## Arabidopsis thaliana DSP4 – Phosphoglucan phosphatase DSP4, chloroplastic

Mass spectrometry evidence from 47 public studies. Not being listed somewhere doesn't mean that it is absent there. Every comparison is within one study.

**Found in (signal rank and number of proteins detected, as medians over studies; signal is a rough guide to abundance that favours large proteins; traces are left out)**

- leaf [#690 of 2500 (15 studies, middle half 460 to 1000)]
- embryo [#720 of 1900 (1 study)]
- rosette [#1000 of 3100 (4 studies, 460 to 1700)]
- leaf epidermis (Arabidopsis thaliana with Fusarium graminearum) [#1100 of 3600 (1 study)]
- whole plant [#1500 of 4600 (5 studies, 620 to 2400)]
- seedling [#1500 of 4700 (13 studies, middle half 1200 to 1900)]
- shoot [#1600 of 4400 (5 studies, 160 to 1700)]
- leaf epidermis [#1500 of 3700 (1 study)]
- seed [#3500 of 7800 (1 study)]

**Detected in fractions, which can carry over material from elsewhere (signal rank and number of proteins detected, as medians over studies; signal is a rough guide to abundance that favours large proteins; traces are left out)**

- leaf, chloroplasts [#300 of 1400 (1 study)]
- chloroplasts [#750 of 3700 (1 study)]

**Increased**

- 72 h white light vs 0 h (etiolated), in whole seedlings of Arabidopsis thaliana Col-0 grown 3 days in the dark: 2.3x (n=3)
- 96 h white light vs 0 h (etiolated), in whole seedlings of Arabidopsis thaliana Col-0 grown 3 days in the dark: 3.2x (n=3)
- 150 mM NaCl for 2 days vs untreated, in Col-0, in seedlings of Arabidopsis thaliana Col-0: 3.8x (n=3)
- lon1-1 mutant vs wild type Col-0, in 8-day-old dark-grown seedlings of Arabidopsis thaliana: 1.6x (n=3)
- nitrogen starvation vs control with nitrogen, in Arabidopsis thaliana Col-0 plants: 1.7x (n=4)
- nitrogen starvation vs control with nitrogen, in atg8 nine-gene mutant, in Arabidopsis thaliana plants: 2.1x (n=4)

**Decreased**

- pNHP1 line vs wild type, in leaves of 28-day-old Arabidopsis thaliana plants: 1.6x (n=3)
- rve4/6/8 mutant vs wild type, both at ZT12, in rosettes of Arabidopsis thaliana plants: 1.8x (n=4)
- gun1-101 clpc1 double mutant (20 days) vs wild type (11 days), in seedlings of Arabidopsis thaliana Col-0: 1.5x (n=3)
- bpg2 mutant with heterozygous uS10c deletion vs wild type, in 3-day-old Arabidopsis thaliana seedlings: 3.2x (n=3)
- cycloheximide (24 h) vs no cycloheximide (24 h), wild type, in 15-day-old Arabidopsis thaliana Col-0 seedlings grown on MS agar with 1% sucrose: 1.7x (n=5)
- lincomycin vs untreated, in Col-0, in 6-day-old Arabidopsis thaliana Col-0 seedlings: 3.2x (n=3)
- var1-1 mutant vs wild type, under cold stress at 12 °C, in whole Arabidopsis thaliana plants: 1.6x (n=3)